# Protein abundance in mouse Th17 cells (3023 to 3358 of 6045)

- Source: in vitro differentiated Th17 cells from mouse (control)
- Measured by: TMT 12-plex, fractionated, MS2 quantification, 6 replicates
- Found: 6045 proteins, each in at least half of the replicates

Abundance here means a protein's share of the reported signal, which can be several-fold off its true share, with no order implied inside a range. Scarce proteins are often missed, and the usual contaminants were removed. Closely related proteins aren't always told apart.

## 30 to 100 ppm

| gene | name |
| --- | --- |
| A530054K11Rik | Zinc finger protein 729a |
| Aaas | Aladin |
| Abcb7 | Iron-sulfur clusters transporter ABCB7, mitochondrial |
| Abcc5 | ATP-binding cassette sub-family C member 5 |
| Abl1 | Tyrosine-protein kinase ABL1 |
| Acad8 | Isobutyryl-CoA dehydrogenase, mitochondrial |
| Acyp1 | Acylphosphatase-1 |
| Ago1 | Protein argonaute-1 |
| Agpat5 | 1-acyl-sn-glycerol-3-phosphate acyltransferase epsilon |
| AI597479 | Ashwin |
| Aip | AH receptor-interacting protein |
| Akap8l | A kinase (PRKA) anchor protein 8-like |
| Ankrd28 | Serine/threonine-protein phosphatase 6 regulatory ankyrin repeat subunit A |
| Anxa4 | Annexin A4 |
| Arb2a | Cotranscriptional regulator ARB2A |
| Arhgap11a | Rho GTPase-activating protein 11A |
| Arhgap27 | Rho GTPase-activating protein 27 |
| Arhgap4 | Rho GTPase-activating protein 4 |
| Arrdc1 | Arrestin domain-containing protein 1 |
| Asph | Aspartyl/asparaginyl beta-hydroxylase |
| Atf1 | Cyclic AMP-dependent transcription factor ATF-1 |
| Atf2 | Cyclic AMP-dependent transcription factor ATF-2 |
| Atp6ap2 | Renin receptor |
| Atp6v0d1 | V-type proton ATPase subunit d 1 |
| Atpaf1 | ATP synthase mitochondrial F1 complex assembly factor 1 |
| Atpif1 | ATPase inhibitor, mitochondrial |
| Atxn3 | Ataxin-3 |
| Bcl7a | B-cell CLL/lymphoma 7 protein family member A |
| Bin1 | Myc box-dependent-interacting protein 1 |
| Bltp2 | Bridge-like lipid transfer protein family member 2 |
| Brap | BRCA1-associated protein |
| Brd3 | Bromodomain-containing protein 3 |
| Brd7 | Bromodomain-containing protein 7 |
| Bst2 | Bone marrow stromal antigen 2 |
| Cars2 | Probable cysteine--tRNA ligase, mitochondrial |
| Cc2d1b | Coiled-coil and C2 domain-containing protein 1B |
| Ccdc9 | Coiled-coil domain-containing protein 9 |
| Cd44 | CD44 antigen |
| Cdc16 | Cell division cycle protein 16 homolog |
| Cdc37l1 | Hsp90 co-chaperone Cdc37-like 1 |
| Cdc42bpb | Serine/threonine-protein kinase MRCK beta |
| Cdk2 | Cyclin-dependent kinase 2 |
| Cdk6 | Cyclin-dependent kinase 6 |
| Cep152 | Centrosomal protein of 152 kDa |
| Cep57 | Centrosomal protein of 57 kDa |
| Cep97 | Centrosomal protein of 97 kDa |
| Cfap298 | Cilia- and flagella-associated protein 298 |
| Champ1 | Chromosome alignment-maintaining phosphoprotein 1 |
| Chchd6 | MICOS complex subunit Mic25 |
| Chd3 | Chromodomain helicase DNA-binding protein 3 |
| Chid1 | Chitinase domain-containing protein 1 |
| Cln5 | Bis(monoacylglycero)phosphate synthase CLN5 |
| Commd2 | COMM domain-containing protein 2 |
| Cops7a | COP9 signalosome complex subunit 7a |
| Coq6 | Ubiquinone biosynthesis monooxygenase COQ6, mitochondrial |
| Coq7 | 5-demethoxyubiquinone hydroxylase, mitochondrial |
| Crot | Peroxisomal carnitine O-octanoyltransferase |
| Csnk2a2 | Casein kinase II subunit alpha' |
| Csnk2b | Casein kinase II subunit beta |
| Cstf1 | Cleavage stimulation factor subunit 1 |
| Cytip | Cytohesin-interacting protein |
| Czib | CXXC motif containing zinc binding protein |
| Dck | Deoxycytidine kinase |
| Ddx52 | Probable ATP-dependent RNA helicase DDX52 |
| Ddx56 | Probable ATP-dependent RNA helicase DDX56 |
| Dhrs4 | Dehydrogenase/reductase SDR family member 4 |
| Dhrs7 | Dehydrogenase/reductase SDR family member 7 |
| Dhx16 | DEAH (Asp-Glu-Ala-His) box polypeptide 16 |
| Dhx35 | DEAH (Asp-Glu-Ala-His) box polypeptide 35 |
| Dimt1 | Dimethyladenosine transferase |
| Dnase2 | Deoxyribonuclease-2-alpha |
| Dock5 | Dedicator of cytokinesis protein 5 |
| Dph7 | Diphthine methyltransferase |
| Dr1 | Protein Dr1 |
| Dtd1 | D-aminoacyl-tRNA deacylase 1 |
| Dynll1 | Dynein light chain 1, cytoplasmic |
| Eaf1 | ELL-associated factor 1 |
| Edf1 | Endothelial differentiation-related factor 1 |
| Eif2ak2 | Interferon-induced, double-stranded RNA-activated protein kinase |
| Elp3 | Elongator complex protein 3 |
| Emc7 | Endoplasmic reticulum membrane protein complex subunit 7 |
| Emc8 | ER membrane protein complex subunit 8 |
| Ermp1 | Endoplasmic reticulum metallopeptidase 1 |
| Esco2 | N-acetyltransferase ESCO2 |
| Ess2 | Splicing factor ESS-2 homolog |
| Exoc2 | Exocyst complex component 2 |
| Fads2 | Acyl-CoA 6-desaturase |
| Fcer1g | High affinity immunoglobulin epsilon receptor subunit gamma |
| Fibp | Acidic fibroblast growth factor intracellular-binding protein |
| Fis1 | Mitochondrial fission 1 protein |
| Fkrp | Ribitol 5-phosphate transferase FKRP |
| Fndc3a | Fibronectin type-III domain-containing protein 3A |
| Gabpb2 | GA-binding protein subunit beta-2 |
| Gdi1 | Rab GDP dissociation inhibitor alpha |
| Get4 | Golgi to ER traffic protein 4 homolog |
| Gmds | GDP-mannose 4,6 dehydratase |
| Gnl2 | Nucleolar GTP-binding protein 2 |
| Golm1 | Golgi membrane protein 1 |
| Golph3 | Golgi phosphoprotein 3 |
| Gpatch11 | G patch domain-containing protein 11 |
| Gpx4 | Phospholipid hydroperoxide glutathione peroxidase GPX4 |
| Gramd4 | GRAM domain-containing protein 4 |
| Gtf2h1 | General transcription factor IIH subunit 1 |
| Gys1 | Glycogen [starch] synthase, muscle |
| H2-T23 | H-2 class I histocompatibility antigen, D-37 alpha chain |
| H3-5 | Histone H3.3C |
| H6pd | GDH/6PGL endoplasmic bifunctional protein |
| Hacd3 | Very-long-chain (3R)-3-hydroxyacyl-CoA dehydratase 3 |
| Hacl1 | 2-hydroxyacyl-CoA lyase 1 |
| Hcfc2 | Host cell factor 2 |
| Hivep2 | Transcription factor HIVEP2 |
| Hivep3 | Transcription factor HIVEP3 |
| Hmgn3 | High mobility group nucleosome-binding domain-containing protein 3 |
| Hook2 | Protein Hook homolog 2 |
| Hook3 | Protein Hook homolog 3 |
| Hprt1 | Hypoxanthine-guanine phosphoribosyltransferase |
| Hras | GTPase HRas |
| Htatsf1 | 17S U2 SnRNP complex component HTATSF1 |
| Hycc1 | Hyccin |
| Ikzf3 | Zinc finger protein Aiolos |
| Inpp4b | Type II inositol 3,4-bisphosphate 4-phosphatase |
| Ints12 | Integrator complex subunit 12 |
| Isoc2a | Isochorismatase domain-containing protein 2A |
| Ist1 | IST1 homolog |
| Itm2a | Integral membrane protein 2A |
| Jak2 | Tyrosine-protein kinase JAK2 |
| Kdm1a | Lysine-specific histone demethylase 1A |
| Kgd4 | Alpha-ketoglutarate dehydrogenase component 4 |
| Kiaa0319l | Dyslexia-associated protein KIAA0319-like protein |
| Kif14 | Kinesin-like protein KIF14 |
| Kifc1 | Kinesin-like protein KIFC1 |
| Klc1 | Kinesin light chain 1 |
| Kmt5c | Histone-lysine N-methyltransferase KMT5C |
| L3mbtl3 | Lethal(3)malignant brain tumor-like protein 3 |
| Lactb | Serine beta-lactamase-like protein LACTB, mitochondrial |
| Lpp | Lipoma-preferred partner homolog |
| Lrch1 | Leucine-rich repeat and calponin homology domain-containing protein 1 |
| Lsm7 | U6 snRNA-associated Sm-like protein LSm7 |
| Lss | Lanosterol synthase |
| Lyar | Cell growth-regulating nucleolar protein |
| Lyrm4 | LYR motif-containing protein 4 |
| Lyst | Lysosomal-trafficking regulator |
| Map2k4 | Dual specificity mitogen-activated protein kinase kinase 4 |
| Mapk14 | Mitogen-activated protein kinase 14 |
| Mbnl1 | Muscleblind-like protein 1 |
| Mcm3ap | Germinal-center associated nuclear protein |
| Mcrip1 | Mapk-regulated corepressor-interacting protein 1 |
| Med20 | Mediator of RNA polymerase II transcription subunit 20 |
| Mesd | LRP chaperone MESD |
| Mfsd10 | Major facilitator superfamily domain-containing protein 10 |
| Mier1 | Mesoderm induction early response protein 1 |
| Mms19 | MMS19 nucleotide excision repair protein homolog |
| Mmut | Methylmalonyl-CoA mutase, mitochondrial |
| Morc2a | ATPase MORC2A |
| Mrpl1 | Large ribosomal subunit protein uL1m |
| Mrpl13 | Large ribosomal subunit protein uL13m |
| Mrpl21 | Large ribosomal subunit protein bL21m |
| Mrpl44 | Large ribosomal subunit protein mL44 |
| Mrps23 | Small ribosomal subunit protein mS23 |
| Mrps28 | Small ribosomal subunit protein bS1m |
| Mrps31 | Small ribosomal subunit protein mS31 |
| Msl3 | MSL complex subunit 3 |
| Msra | Mitochondrial peptide methionine sulfoxide reductase |
| Mto1 | 5-taurinomethyluridine-[tRNA] synthase subunit MTO1, mitochondrial |
| Ndufa1 | NADH dehydrogenase [ubiquinone] 1 alpha subcomplex subunit 1 |
| Ndufa9 | NADH dehydrogenase [ubiquinone] 1 alpha subcomplex subunit 9, mitochondrial |
| Ndufb5 | NADH dehydrogenase [ubiquinone] 1 beta subcomplex subunit 5, mitochondrial |
| Ndufs6 | NADH dehydrogenase [ubiquinone] iron-sulfur protein 6, mitochondrial |
| Ndufs7 | NADH dehydrogenase [ubiquinone] iron-sulfur protein 7, mitochondrial |
| Ndufv2 | NADH dehydrogenase [ubiquinone] flavoprotein 2, mitochondrial |
| Necap1 | Adaptin ear-binding coat-associated protein 1 |
| Nedd9 | Enhancer of filamentation 1 |
| Nepro | Nucleolus and neural progenitor protein |
| Nhp2 | H/ACA ribonucleoprotein complex subunit 2 |
| Nipsnap2 | Protein NipSnap homolog 2 |
| Nipsnap3b | Protein NipSnap homolog 3B |
| Nmi | N-myc-interactor |
| Npc1 | NPC intracellular cholesterol transporter 1 |
| Nrde2 | Nuclear exosome regulator NRDE2 |
| Nsa2 | Ribosome biogenesis protein NSA2 homolog |
| Nudt16 | U8 snoRNA-decapping enzyme |
| Nudt16l1 | Tudor-interacting repair regulator protein |
| Nup37 | Nucleoporin Nup37 |
| Nutf2 | Nuclear transport factor 2 |
| Nxn | Nucleoredoxin |
| Obi1 | ORC ubiquitin ligase 1 |
| Ociad1 | OCIA domain-containing protein 1 |
| Odr4 | Protein odr-4 homolog |
| Orc2 | Origin recognition complex subunit 2 |
| Osbpl11 | Oxysterol-binding protein-related protein 11 |
| Osbpl9 | Oxysterol-binding protein-related protein 9 |
| Ostc | Oligosaccharyltransferase complex subunit OSTC |
| Oxa1l | Mitochondrial inner membrane protein OXA1L |
| P33monox | Putative monooxygenase p33MONOX |
| P4ha2 | Prolyl 4-hydroxylase subunit alpha-2 |
| Pafah1b2 | Platelet-activating factor acetylhydrolase IB subunit alpha2 |
| Pan3 | PAN2-PAN3 deadenylation complex subunit Pan3 |
| Papss1 | Bifunctional 3'-phosphoadenosine 5'-phosphosulfate synthase 1 |
| Parg | Poly(ADP-ribose) glycohydrolase |
| Pde7a | High affinity 3',5'-cyclic-AMP phosphodiesterase 7A |
| Pdlim5 | PDZ and LIM domain protein 5 |
| Per1 | Period circadian protein homolog 1 |
| Pex6 | Peroxisomal ATPase PEX6 |
| Pgrmc1 | Membrane-associated progesterone receptor component 1 |
| Phax | Phosphorylated adapter RNA export protein |
| Phf14 | PHD finger protein 14 |
| Piezo1 | Piezo-type mechanosensitive ion channel component 1 |
| Pigk | GPI-anchor transamidase |
| Plekha2 | Pleckstrin homology domain-containing family A member 2 |
| Plin2 | Perilipin-2 |
| Plod3 | Multifunctional procollagen lysine hydroxylase and glycosyltransferase LH3 |
| Plrg1 | Pleiotropic regulator 1 |
| Plxnb2 | Plexin-B2 |
| Pmvk | Phosphomevalonate kinase |
| Pola2 | DNA polymerase alpha subunit B |
| Pole2 | DNA polymerase epsilon subunit 2 |
| Polr1b | DNA-directed RNA polymerase I subunit RPA2 |
| Polr3b | DNA-directed RNA polymerase III subunit RPC2 |
| Ppip5k2 | Inositol hexakisphosphate and diphosphoinositol-pentakisphosphate kinase 2 |
| Ppp1r8 | Nuclear inhibitor of protein phosphatase 1 |
| Ppp4r3b | Serine/threonine-protein phosphatase 4 regulatory subunit 3B |
| Prdm10 | PR domain zinc finger protein 10 |
| Prdx5 | Peroxiredoxin-5, mitochondrial |
| Prkacb | cAMP-dependent protein kinase catalytic subunit beta |
| Prkcd | Protein kinase C delta type |
| Prkd3 | Serine/threonine-protein kinase D3 |
| Prpf4 | U4/U6 small nuclear ribonucleoprotein Prp4 |
| Prrc1 | Protein PRRC1 |
| Prxl2a | Peroxiredoxin-like 2A |
| Psmg4 | Proteasome assembly chaperone 4 |
| Ptcd2 | Pentatricopeptide repeat-containing protein 2, mitochondrial |
| Ptprj | Receptor-type tyrosine-protein phosphatase eta |
| Purb | Transcriptional regulator protein Pur-beta |
| Pwp1 | Periodic tryptophan protein 1 homolog |
| Pycr1 | Pyrroline-5-carboxylate reductase 1, mitochondrial |
| Pym1 | Partner of Y14 and mago |
| Qki | KH domain-containing RNA-binding protein QKI |
| Qsox2 | Sulfhydryl oxidase 2 |
| Rae1 | mRNA export factor |
| Rai1 | Retinoic acid-induced protein 1 |
| Recql | ATP-dependent DNA helicase Q1 |
| Reep5 | Receptor expression-enhancing protein |
| Rgs10 | Regulator of G-protein signaling 10 |
| Rictor | Rapamycin-insensitive companion of mTOR |
| Rint1 | RAD50-interacting protein 1 |
| Rmdn1 | Regulator of microtubule dynamics protein 1 |
| Rnf123 | E3 ubiquitin-protein ligase RNF123 |
| Rpn2 | Dolichyl-diphosphooligosaccharide--protein glycosyltransferase subunit 2 |
| Rprd1a | Regulation of nuclear pre-mRNA domain-containing protein 1A |
| Rps20 | Small ribosomal subunit protein uS10 |
| Rps26 | Small ribosomal subunit protein eS26 |
| Rps27 | Small ribosomal subunit protein eS27 |
| Rsrc1 | Serine/Arginine-related protein 53 |
| Rsrc2 | Arginine/serine-rich coiled-coil protein 2 |
| S100a6 | Protein S100-A6 |
| S100pbp | S100P-binding protein |
| Samd1 | Sterile alpha motif domain-containing protein 1 |
| Scarb2 | Lysosome membrane protein 2 |
| Sec24a | Protein transport protein Sec24A |
| Selenoh | Selenoprotein H |
| Serpinb1a | Leukocyte elastase inhibitor A |
| Sf3b6 | Splicing factor 3B subunit 6 |
| Sgo1 | Shugoshin 1 |
| Sirt5 | NAD-dependent protein deacylase sirtuin-5, mitochondrial |
| Slain2 | SLAIN motif-containing protein 2 |
| Slc39a8 | Metal cation symporter ZIP8 |
| Slfn1 | Schlafen family member 1 |
| Smarcad1 | SWI/SNF-related matrix-associated actin-dependent regulator of chromatin subfamily A containing DEAD/H box 1 |
| Smyd5 | Protein-lysine N-trimethyltransferase SMYD5 |
| Snf8 | Vacuolar-sorting protein SNF8 |
| Snrnp27 | U4/U6.U5 small nuclear ribonucleoprotein 27 kDa protein |
| Snrpb | Small nuclear ribonucleoprotein-associated protein B |
| Snrpe | Small nuclear ribonucleoprotein E |
| Snrpf | Small nuclear ribonucleoprotein F |
| Snx15 | Sorting nexin-15 |
| Srp14 | Signal recognition particle 14 kDa protein |
| Ssr2 | Translocon-associated protein subunit beta |
| Stam | Signal transducing adapter molecule 1 |
| Stim2 | Stromal interaction molecule 2 |
| Strap | Serine-threonine kinase receptor-associated protein |
| Strip1 | Striatin-interacting protein 1 |
| Stx7 | Syntaxin-7 |
| Surf2 | Surfeit locus protein 2 |
| Taf5 | Transcription initiation factor TFIID subunit 5 |
| Tbc1d15 | TBC1 domain family member 15 |
| Tbcc | Tubulin-specific chaperone C |
| Tbk1 | Serine/threonine-protein kinase TBK1 |
| Tdrkh | Tudor and KH domain-containing protein |
| Tecpr1 | Tectonin beta-propeller repeat-containing protein 1 |
| Terf2 | Telomeric repeat-binding factor 2 |
| Tg | Thyroglobulin |
| Tgfb1 | Transforming growth factor beta-1 proprotein |
| Tgoln1 | Trans-Golgi network integral membrane protein 1 |
| Tiam1 | Rho guanine nucleotide exchange factor TIAM1 |
| Timp1 | Metalloproteinase inhibitor 1 |
| Tkfc | Triokinase/FMN cyclase |
| Tm9sf4 | Transmembrane 9 superfamily member 4 |
| Tmem109 | Voltage-gated monoatomic cation channel TMEM109 |
| Tmem245 | Transmembrane protein 245 |
| Tnip1 | TNFAIP3-interacting protein 1 |
| Tom1 | Target of Myb1 membrane trafficking protein |
| Top3b | DNA topoisomerase 3-beta-1 |
| Tpt1 | Translationally-controlled tumor protein |
| Trerf1 | Transcriptional-regulating factor 1 |
| Trmu | Mitochondrial tRNA-specific 2-thiouridylase 1 |
| Tsfm | Elongation factor Ts, mitochondrial |
| Tsg101 | Tumor susceptibility gene 101 protein |
| Ttc39b | Tetratricopeptide repeat protein 39B |
| Tubgcp4 | Gamma-tubulin complex component 4 |
| Txndc11 | Thioredoxin domain-containing protein 11 |
| Ubash3a | Ubiquitin-associated and SH3 domain-containing protein A |
| Ube2c | Ubiquitin-conjugating enzyme E2 C |
| Ubr7 | Putative E3 ubiquitin-protein ligase UBR7 |
| Ufc1 | Ubiquitin-fold modifier-conjugating enzyme 1 |
| Ulk1 | Serine/threonine-protein kinase ULK1 |
| Unc119b | Protein unc-119 homolog B |
| Unc13d | Protein unc-13 homolog D |
| Uqcc1 | Ubiquinol-cytochrome c reductase complex assembly factor 1 |
| Uqcc2 | Ubiquinol-cytochrome c reductase complex assembly factor 2 |
| Usp19 | Ubiquitin carboxyl-terminal hydrolase 19 |
| Vezf1 | Vascular endothelial zinc finger 1 |
| Vps13b | Intermembrane lipid transfer protein VPS13B |
| Vps35l | VPS35 endosomal protein-sorting factor-like |
| Vta1 | Vacuolar protein sorting-associated protein VTA1 homolog |
| Wdr48 | WD repeat-containing protein 48 |
| Wdr73 | Integrator complex assembly factor WDR73 |
| Ypel5 | Protein yippee-like 5 |
| Ythdc2 | 3'-5' RNA helicase YTHDC2 |
| Ythdf3 | YTH domain-containing family protein 3 |
| Zbtb8os | Protein archease |
| Zeb1 | Zinc finger E-box-binding homeobox 1 |
| Zfand6 | AN1-type zinc finger protein 6 |
| Zfp384 | Zinc finger protein 384 |
| Znf22 | Zinc finger protein 22 |
| Znf592 | Zinc finger protein 592 |
| Znf655 | Zinc finger protein 655 |